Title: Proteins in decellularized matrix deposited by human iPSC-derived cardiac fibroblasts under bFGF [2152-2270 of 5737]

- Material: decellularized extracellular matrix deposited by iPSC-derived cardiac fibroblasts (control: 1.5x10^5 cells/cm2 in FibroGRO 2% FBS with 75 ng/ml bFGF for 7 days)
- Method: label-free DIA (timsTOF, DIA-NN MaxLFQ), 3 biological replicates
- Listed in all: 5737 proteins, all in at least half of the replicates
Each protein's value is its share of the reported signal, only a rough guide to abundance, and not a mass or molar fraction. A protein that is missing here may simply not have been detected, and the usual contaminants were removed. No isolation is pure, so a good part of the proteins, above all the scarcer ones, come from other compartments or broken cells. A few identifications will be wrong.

{"rank": 2152, "symbol": "MRPL13", "accession": "Q9BYD1", "description": "Large ribosomal subunit protein uL13m", "abundance (ppm)": 46, "known location": "mitochondrion"}
{"rank": 2153, "symbol": "GLO1", "accession": "Q04760", "description": "Lactoylglutathione lyase", "abundance (ppm)": 46, "known location": ""}
{"rank": 2154, "symbol": "BTF3", "accession": "P20290", "description": "Transcription factor BTF3", "abundance (ppm)": 46, "known location": "cytoplasm and nucleus"}
{"rank": 2155, "symbol": "EXOC6B", "accession": "Q9Y2D4", "description": "Exocyst complex component 6B", "abundance (ppm)": 46, "known location": ""}
{"rank": 2156, "symbol": "WASHC5", "accession": "Q12768", "description": "WASH complex subunit 5", "abundance (ppm)": 46, "known location": "cytoplasm and cytosol"}
{"rank": 2157, "symbol": "SPATS2", "accession": "Q86XZ4", "description": "Spermatogenesis-associated serine-rich protein 2", "abundance (ppm)": 46, "known location": "cytoplasm"}
{"rank": 2158, "symbol": "ARL1", "accession": "P40616", "description": "ADP-ribosylation factor-like protein 1", "abundance (ppm)": 46, "known location": "Golgi and membrane"}
{"rank": 2159, "symbol": "DPT", "accession": "Q07507", "description": "Dermatopontin", "abundance (ppm)": 46, "known location": "secreted and extracellular space"}
{"rank": 2160, "symbol": "CDK5RAP3", "accession": "Q96JB5", "description": "CDK5 regulatory subunit-associated protein 3", "abundance (ppm)": 46, "known location": "endoplasmic reticulum and cytoplasm"}
{"rank": 2161, "symbol": "IWS1", "accession": "Q96ST2", "description": "Protein IWS1 homolog", "abundance (ppm)": 46, "known location": "nucleus"}
{"rank": 2162, "symbol": "GNL2", "accession": "Q13823", "description": "Nucleolar GTP-binding protein 2", "abundance (ppm)": 46, "known location": "nucleus and nucleolus"}
{"rank": 2163, "symbol": "CARM1", "accession": "Q86X55", "description": "Histone-arginine methyltransferase CARM1", "abundance (ppm)": 46, "known location": "nucleus and cytoplasm"}
{"rank": 2164, "symbol": "CD2AP", "accession": "Q9Y5K6", "description": "CD2-associated protein", "abundance (ppm)": 46, "known location": "cytoplasm and cytoskeleton"}
{"rank": 2165, "symbol": "XRCC1", "accession": "P18887", "description": "DNA repair protein XRCC1", "abundance (ppm)": 46, "known location": "nucleus and chromosome"}
{"rank": 2166, "symbol": "DTD1", "accession": "Q8TEA8", "description": "D-aminoacyl-tRNA deacylase 1", "abundance (ppm)": 46, "known location": "nucleus and cytoplasm"}
{"rank": 2167, "symbol": "STAT2", "accession": "P52630", "description": "Signal transducer and activator of transcription 2", "abundance (ppm)": 46, "known location": "cytoplasm and nucleus"}
{"rank": 2168, "symbol": "COMMD4", "accession": "Q9H0A8", "description": "COMM domain-containing protein 4", "abundance (ppm)": 46, "known location": "cytoplasm and nucleus"}
{"rank": 2169, "symbol": "SPTLC1", "accession": "O15269", "description": "Serine palmitoyltransferase 1", "abundance (ppm)": 46, "known location": "endoplasmic reticulum"}
{"rank": 2170, "symbol": "ALDH1L2", "accession": "Q3SY69", "description": "Mitochondrial 10-formyltetrahydrofolate dehydrogenase", "abundance (ppm)": 46, "known location": "mitochondrion"}
{"rank": 2171, "symbol": "BLVRB", "accession": "P30043", "description": "Flavin reductase (NADPH)", "abundance (ppm)": 46, "known location": "cytoplasm"}
{"rank": 2172, "symbol": "LNPK", "accession": "Q9C0E8", "description": "Endoplasmic reticulum junction formation protein lunapark", "abundance (ppm)": 46, "known location": "endoplasmic reticulum"}
{"rank": 2173, "symbol": "TMED1", "accession": "Q13445", "description": "Transmembrane emp24 domain-containing protein 1", "abundance (ppm)": 46, "known location": "cell membrane and endoplasmic reticulum"}
{"rank": 2174, "symbol": "CTTNBP2NL", "accession": "Q9P2B4", "description": "CTTNBP2 N-terminal-like protein", "abundance (ppm)": 46, "known location": "cell projection and lamellipodium"}
{"rank": 2175, "symbol": "MAT2B", "accession": "Q9NZL9", "description": "Methionine adenosyltransferase 2 subunit beta", "abundance (ppm)": 46, "known location": ""}
{"rank": 2176, "symbol": "CLIP2", "accession": "Q9UDT6", "description": "CAP-Gly domain-containing linker protein 2", "abundance (ppm)": 46, "known location": "cytoplasm and cytoskeleton"}
{"rank": 2177, "symbol": "C1QTNF3", "accession": "Q9BXJ4", "description": "Complement C1q tumor necrosis factor-related protein 3", "abundance (ppm)": 46, "known location": "secreted"}
{"rank": 2178, "symbol": "LSS", "accession": "P48449", "description": "Lanosterol synthase", "abundance (ppm)": 46, "known location": "endoplasmic reticulum"}
{"rank": 2179, "symbol": "USP15", "accession": "Q9Y4E8", "description": "Ubiquitin carboxyl-terminal hydrolase 15", "abundance (ppm)": 46, "known location": "cytoplasm and nucleus"}
{"rank": 2180, "symbol": "FILIP1L", "accession": "Q4L180", "description": "Filamin A-interacting protein 1-like", "abundance (ppm)": 45, "known location": "cytoplasm and membrane"}
{"rank": 2181, "symbol": "PRRX1/PRRX2", "accession": "P54821", "description": "Paired mesoderm homeobox protein 1", "abundance (ppm)": 45, "known location": "nucleus"}
{"rank": 2182, "symbol": "NAA10", "accession": "P41227", "description": "N-alpha-acetyltransferase 10", "abundance (ppm)": 45, "known location": "cytoplasm and nucleus"}
{"rank": 2183, "symbol": "NR2F2", "accession": "P24468", "description": "COUP transcription factor 2", "abundance (ppm)": 45, "known location": "nucleus"}
{"rank": 2184, "symbol": "NCBP1", "accession": "Q09161", "description": "Nuclear cap-binding protein subunit 1", "abundance (ppm)": 45, "known location": "nucleus and cytoplasm"}
{"rank": 2185, "symbol": "ETHE1", "accession": "O95571", "description": "Persulfide dioxygenase ETHE1, mitochondrial", "abundance (ppm)": 45, "known location": "cytoplasm and nucleus"}
{"rank": 2186, "symbol": "FRYL", "accession": "O94915", "description": "Protein furry homolog-like", "abundance (ppm)": 45, "known location": ""}
{"rank": 2187, "symbol": "NEDD4", "accession": "P46934", "description": "E3 ubiquitin-protein ligase NEDD4", "abundance (ppm)": 45, "known location": "cytoplasm and nucleus"}
{"rank": 2188, "symbol": "NUMB", "accession": "P49757", "description": "Protein numb homolog", "abundance (ppm)": 45, "known location": "cell membrane and endosome membrane"}
{"rank": 2189, "symbol": "TMEM70", "accession": "Q9BUB7", "description": "Transmembrane protein 70, mitochondrial", "abundance (ppm)": 45, "known location": "mitochondrion"}
{"rank": 2190, "symbol": "SMAP1", "accession": "Q8IYB5", "description": "Stromal membrane-associated protein 1", "abundance (ppm)": 45, "known location": "cell membrane"}
{"rank": 2191, "symbol": "PSMB4", "accession": "P28070", "description": "Proteasome subunit beta type-4", "abundance (ppm)": 45, "known location": "cytoplasm and nucleus"}
{"rank": 2192, "symbol": "FYTTD1", "accession": "Q96QD9", "description": "UAP56-interacting factor", "abundance (ppm)": 45, "known location": "nucleus and nucleoplasm"}
{"rank": 2193, "symbol": "IQGAP3", "accession": "Q86VI3", "description": "Ras GTPase-activating-like protein IQGAP3", "abundance (ppm)": 45, "known location": ""}
{"rank": 2194, "symbol": "CPSF1", "accession": "Q10570", "description": "Cleavage and polyadenylation specificity factor subunit 1", "abundance (ppm)": 45, "known location": "nucleus and nucleoplasm"}
{"rank": 2195, "symbol": "TXNDC9", "accession": "O14530", "description": "Thioredoxin domain-containing protein 9", "abundance (ppm)": 45, "known location": "cytoplasm and nucleus"}
{"rank": 2196, "symbol": "SEC23IP", "accession": "Q9Y6Y8", "description": "SEC23-interacting protein", "abundance (ppm)": 45, "known location": "cytoplasmic vesicle and copii-coated vesicle membrane"}
{"rank": 2197, "symbol": "GET3", "accession": "O43681", "description": "ATPase GET3", "abundance (ppm)": 45, "known location": "cytoplasm and endoplasmic reticulum"}
{"rank": 2198, "symbol": "GBA1", "accession": "P04062", "description": "Lysosomal acid glucosylceramidase", "abundance (ppm)": 45, "known location": "lysosome"}
{"rank": 2199, "symbol": "UFD1", "accession": "Q92890", "description": "Ubiquitin recognition factor in ER-associated degradation protein 1", "abundance (ppm)": 45, "known location": "nucleus and cytoplasm"}
{"rank": 2200, "symbol": "HSPB6", "accession": "O14558", "description": "Heat shock protein beta-6", "abundance (ppm)": 45, "known location": "cytoplasm and nucleus"}
{"rank": 2201, "symbol": "ACAD9", "accession": "Q9H845", "description": "Complex I assembly factor ACAD9, mitochondrial", "abundance (ppm)": 45, "known location": "mitochondrion"}
{"rank": 2202, "symbol": "CSNK1D/CSNK1E", "accession": "P48730", "description": "Casein kinase I isoform delta", "abundance (ppm)": 45, "known location": "cytoplasm and nucleus"}
{"rank": 2203, "symbol": "MRPS28", "accession": "Q9Y2Q9", "description": "Small ribosomal subunit protein bS1m", "abundance (ppm)": 45, "known location": "mitochondrion"}
{"rank": 2204, "symbol": "RAPH1", "accession": "Q70E73", "description": "Ras-associated and pleckstrin homology domains-containing protein 1", "abundance (ppm)": 44, "known location": "cell membrane and cell projection"}
{"rank": 2205, "symbol": "ANTXR2", "accession": "P58335", "description": "Anthrax toxin receptor 2", "abundance (ppm)": 44, "known location": "cell membrane and endoplasmic reticulum"}
{"rank": 2206, "symbol": "CPT1A", "accession": "P50416", "description": "Carnitine O-palmitoyltransferase 1, liver isoform", "abundance (ppm)": 44, "known location": "mitochondrion"}
{"rank": 2207, "symbol": "COX6C", "accession": "P09669", "description": "Cytochrome c oxidase subunit 6C", "abundance (ppm)": 44, "known location": "mitochondrion"}
{"rank": 2208, "symbol": "EIF2B1", "accession": "Q14232", "description": "Translation initiation factor eIF2B subunit alpha", "abundance (ppm)": 44, "known location": "cytoplasm and cytosol"}
{"rank": 2209, "symbol": "POP1", "accession": "Q99575", "description": "Ribonucleases P/MRP protein subunit POP1", "abundance (ppm)": 44, "known location": "nucleus and nucleolus"}
{"rank": 2210, "symbol": "TMEM205", "accession": "Q6UW68", "description": "Transmembrane protein 205", "abundance (ppm)": 44, "known location": "membrane"}
{"rank": 2211, "symbol": "POLR1A", "accession": "O95602", "description": "DNA-directed RNA polymerase I subunit RPA1", "abundance (ppm)": 44, "known location": "nucleus and nucleolus"}
{"rank": 2212, "symbol": "ITGA2", "accession": "P17301", "description": "Integrin alpha-2", "abundance (ppm)": 44, "known location": "membrane"}
{"rank": 2213, "symbol": "ACTR10", "accession": "Q9NZ32", "description": "Actin-related protein 10", "abundance (ppm)": 44, "known location": "cytoplasm and cytoskeleton"}
{"rank": 2214, "symbol": "ACBD3", "accession": "Q9H3P7", "description": "Golgi resident protein GCP60", "abundance (ppm)": 44, "known location": "Golgi and mitochondrion"}
{"rank": 2215, "symbol": "GIGYF2", "accession": "Q6Y7W6", "description": "GRB10-interacting GYF protein 2", "abundance (ppm)": 44, "known location": ""}
{"rank": 2216, "symbol": "HSPA1A/HSPA1B", "accession": "P0DMV8", "description": "Heat shock 70 kDa protein 1A", "abundance (ppm)": 44, "known location": "cytoplasm and nucleus"}
{"rank": 2217, "symbol": "USP14", "accession": "P54578", "description": "Ubiquitin carboxyl-terminal hydrolase 14", "abundance (ppm)": 44, "known location": "cytoplasm and cell membrane"}
{"rank": 2218, "symbol": "SLFN5", "accession": "Q08AF3", "description": "Schlafen family member 5", "abundance (ppm)": 44, "known location": ""}
{"rank": 2219, "symbol": "RPA3", "accession": "P35244", "description": "Replication protein A 14 kDa subunit", "abundance (ppm)": 44, "known location": "nucleus"}
{"rank": 2220, "symbol": "RNF170", "accession": "Q96K19", "description": "E3 ubiquitin-protein ligase RNF170", "abundance (ppm)": 44, "known location": "endoplasmic reticulum"}
{"rank": 2221, "symbol": "APOD", "accession": "P05090", "description": "Apolipoprotein D", "abundance (ppm)": 44, "known location": "secreted"}
{"rank": 2222, "symbol": "XPC", "accession": "Q01831", "description": "DNA repair protein complementing XP-C cells", "abundance (ppm)": 44, "known location": "nucleus and chromosome"}
{"rank": 2223, "symbol": "NPEPPS", "accession": "P55786", "description": "Puromycin-sensitive aminopeptidase", "abundance (ppm)": 44, "known location": "cytoplasm and cytosol"}
{"rank": 2224, "symbol": "TNFRSF10B", "accession": "O14763", "description": "Tumor necrosis factor receptor superfamily member 10B", "abundance (ppm)": 44, "known location": "membrane"}
{"rank": 2225, "symbol": "ECH1", "accession": "Q13011", "description": "Delta(3,5)-Delta(2,4)-dienoyl-CoA isomerase, mitochondrial", "abundance (ppm)": 44, "known location": "mitochondrion and peroxisome"}
{"rank": 2226, "symbol": "RB1", "accession": "P06400", "description": "Retinoblastoma-associated protein", "abundance (ppm)": 44, "known location": "nucleus and cytoplasm"}
{"rank": 2227, "symbol": "CROCC", "accession": "Q5TZA2", "description": "Rootletin", "abundance (ppm)": 44, "known location": "cytoplasm and cytoskeleton"}
{"rank": 2228, "symbol": "PCID2", "accession": "Q5JVF3", "description": "PCI domain-containing protein 2", "abundance (ppm)": 44, "known location": "cytoplasm and nucleus"}
{"rank": 2229, "symbol": "TXNL1", "accession": "O43396", "description": "Thioredoxin-like protein 1", "abundance (ppm)": 44, "known location": "cytoplasm and nucleus"}
{"rank": 2230, "symbol": "POLR2H", "accession": "P52434", "description": "DNA-directed RNA polymerases I, II, and III subunit RPABC3", "abundance (ppm)": 43, "known location": "nucleus and nucleolus"}
{"rank": 2231, "symbol": "FUT8", "accession": "Q9BYC5", "description": "Alpha-(1,6)-fucosyltransferase", "abundance (ppm)": 43, "known location": "Golgi"}
{"rank": 2232, "symbol": "NUFIP2", "accession": "Q7Z417", "description": "FMR1-interacting protein NUFIP2", "abundance (ppm)": 43, "known location": "nucleus and cytoplasm"}
{"rank": 2233, "symbol": "AGO3/AGO2/AGO1", "accession": "Q9H9G7", "description": "Protein argonaute-3", "abundance (ppm)": 43, "known location": "cytoplasm and p-body"}
{"rank": 2234, "symbol": "RBM19", "accession": "Q9Y4C8", "description": "Probable RNA-binding protein 19", "abundance (ppm)": 43, "known location": "nucleus and nucleolus"}
{"rank": 2235, "symbol": "CTHRC1", "accession": "Q96CG8", "description": "Collagen triple helix repeat-containing protein 1", "abundance (ppm)": 43, "known location": "secreted and extracellular space"}
{"rank": 2236, "symbol": "UXS1", "accession": "Q8NBZ7", "description": "UDP-glucuronic acid decarboxylase 1", "abundance (ppm)": 43, "known location": "Golgi"}
{"rank": 2237, "symbol": "SMN1", "accession": "Q16637", "description": "Survival motor neuron protein", "abundance (ppm)": 43, "known location": "nucleus and gem"}
{"rank": 2238, "symbol": "CRAT", "accession": "P43155", "description": "Carnitine O-acetyltransferase", "abundance (ppm)": 43, "known location": "endoplasmic reticulum and peroxisome"}
{"rank": 2239, "symbol": "P3H3", "accession": "Q8IVL6", "description": "Prolyl 3-hydroxylase 3", "abundance (ppm)": 43, "known location": "endoplasmic reticulum"}
{"rank": 2240, "symbol": "MTCL1", "accession": "Q9Y4B5", "description": "Microtubule cross-linking factor 1", "abundance (ppm)": 43, "known location": "lateral cell membrane and apical cell membrane"}
{"rank": 2241, "symbol": "MRPL44", "accession": "Q9H9J2", "description": "Large ribosomal subunit protein mL44", "abundance (ppm)": 43, "known location": "mitochondrion"}
{"rank": 2242, "symbol": "WARS1", "accession": "P23381", "description": "Tryptophan--tRNA ligase, cytoplasmic", "abundance (ppm)": 43, "known location": "cytoplasm"}
{"rank": 2243, "symbol": "PFDN2", "accession": "Q9UHV9", "description": "Prefoldin subunit 2", "abundance (ppm)": 43, "known location": "nucleus and cytoplasm"}
{"rank": 2244, "symbol": "SRCAP", "accession": "Q6ZRS2", "description": "Helicase SRCAP", "abundance (ppm)": 43, "known location": "nucleus"}
{"rank": 2245, "symbol": "USP8", "accession": "P40818", "description": "Ubiquitin carboxyl-terminal hydrolase 8", "abundance (ppm)": 43, "known location": "cytoplasm and nucleus"}
{"rank": 2246, "symbol": "NT5C2", "accession": "P49902", "description": "Cytosolic purine 5'-nucleotidase", "abundance (ppm)": 43, "known location": "cytoplasm and cytosol"}
{"rank": 2247, "symbol": "APRT", "accession": "P07741", "description": "Adenine phosphoribosyltransferase", "abundance (ppm)": 43, "known location": "cytoplasm"}
{"rank": 2248, "symbol": "CDIPT", "accession": "O14735", "description": "CDP-diacylglycerol--inositol 3-phosphatidyltransferase", "abundance (ppm)": 43, "known location": "endoplasmic reticulum and cell membrane"}
{"rank": 2249, "symbol": "SSH1", "accession": "Q8WYL5", "description": "Protein phosphatase Slingshot homolog 1", "abundance (ppm)": 43, "known location": "cytoplasm and cytoskeleton"}
{"rank": 2250, "symbol": "CAVIN2", "accession": "O95810", "description": "Caveolae-associated protein 2", "abundance (ppm)": 43, "known location": "cytoplasm and cytosol"}
{"rank": 2251, "symbol": "TRIM27", "accession": "P14373", "description": "Zinc finger protein RFP", "abundance (ppm)": 43, "known location": "nucleus and cytoplasm"}
{"rank": 2252, "symbol": "TUBGCP4", "accession": "Q9UGJ1", "description": "Gamma-tubulin complex component 4", "abundance (ppm)": 43, "known location": "cytoplasm and cytoskeleton"}
{"rank": 2253, "symbol": "NECAP2", "accession": "Q9NVZ3", "description": "Adaptin ear-binding coat-associated protein 2", "abundance (ppm)": 43, "known location": "cytoplasmic vesicle and clathrin-coated vesicle membrane"}
{"rank": 2254, "symbol": "TTC9C", "accession": "Q8N5M4", "description": "Tetratricopeptide repeat protein 9C", "abundance (ppm)": 43, "known location": ""}
{"rank": 2255, "symbol": "AP3M2/AP3M1", "accession": "P53677", "description": "AP-3 complex subunit mu-2", "abundance (ppm)": 43, "known location": "Golgi and cytoplasmic vesicle membrane"}
{"rank": 2256, "symbol": "MFSD10", "accession": "Q14728", "description": "Major facilitator superfamily domain-containing protein 10", "abundance (ppm)": 43, "known location": "nucleus and cell membrane"}
{"rank": 2257, "symbol": "TXNRD1", "accession": "Q16881", "description": "Thioredoxin reductase 1, cytoplasmic", "abundance (ppm)": 43, "known location": "cytoplasm and nucleus"}
{"rank": 2258, "symbol": "GALNT10", "accession": "Q86SR1", "description": "Polypeptide N-acetylgalactosaminyltransferase 10", "abundance (ppm)": 42, "known location": "Golgi"}
{"rank": 2259, "symbol": "CAT", "accession": "P04040", "description": "Catalase", "abundance (ppm)": 42, "known location": "peroxisome"}
{"rank": 2260, "symbol": "NUDT16L1", "accession": "Q9BRJ7", "description": "Tudor-interacting repair regulator protein", "abundance (ppm)": 42, "known location": "nucleus"}
{"rank": 2261, "symbol": "BAZ1A", "accession": "Q9NRL2", "description": "Bromodomain adjacent to zinc finger domain protein 1A", "abundance (ppm)": 42, "known location": "nucleus"}
{"rank": 2262, "symbol": "RPP38", "accession": "P78345", "description": "Ribonuclease P protein subunit p38", "abundance (ppm)": 42, "known location": "nucleus and nucleolus"}
{"rank": 2263, "symbol": "SUCLG1", "accession": "P53597", "description": "Succinate--CoA ligase [ADP/GDP-forming] subunit alpha, mitochondrial", "abundance (ppm)": 42, "known location": "mitochondrion"}
{"rank": 2264, "symbol": "COIL", "accession": "P38432", "description": "Coilin", "abundance (ppm)": 42, "known location": "nucleus and cajal body"}
{"rank": 2265, "symbol": "PPP2R2A", "accession": "P63151", "description": "Serine/threonine-protein phosphatase 2A 55 kDa regulatory subunit B alpha isoform", "abundance (ppm)": 42, "known location": ""}
{"rank": 2266, "symbol": "SLC2A3", "accession": "P11169", "description": "Solute carrier family 2, facilitated glucose transporter member 3", "abundance (ppm)": 42, "known location": "cell membrane and perikaryon"}
{"rank": 2267, "symbol": "ARHGEF17", "accession": "Q96PE2", "description": "Rho guanine nucleotide exchange factor 17", "abundance (ppm)": 42, "known location": ""}
{"rank": 2268, "symbol": "CEBPB", "accession": "P17676", "description": "CCAAT/enhancer-binding protein beta", "abundance (ppm)": 42, "known location": "nucleus and cytoplasm"}
{"rank": 2269, "symbol": "DARS2", "accession": "Q6PI48", "description": "Aspartate--tRNA ligase, mitochondrial", "abundance (ppm)": 42, "known location": "mitochondrion"}
{"rank": 2270, "symbol": "NCAPD2", "accession": "Q15021", "description": "Condensin complex subunit 1", "abundance (ppm)": 42, "known location": "nucleus and cytoplasm"}